Chaetomium thermophilum CTHT_0021170 L-ornithine N(5)-monooxygenase [NAD(P)H]

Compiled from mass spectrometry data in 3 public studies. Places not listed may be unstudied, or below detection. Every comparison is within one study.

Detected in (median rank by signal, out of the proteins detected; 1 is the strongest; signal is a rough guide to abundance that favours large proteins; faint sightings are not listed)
- mycelium [rank 700 of 3700 (1 study)]
- cultured cells [rank 910 of 5000 (1 study)]

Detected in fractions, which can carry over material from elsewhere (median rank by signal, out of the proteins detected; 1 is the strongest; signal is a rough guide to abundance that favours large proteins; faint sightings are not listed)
- cultured cells, high-molecular-weight SEC fractions [rank 530 of 3000 (1 study)]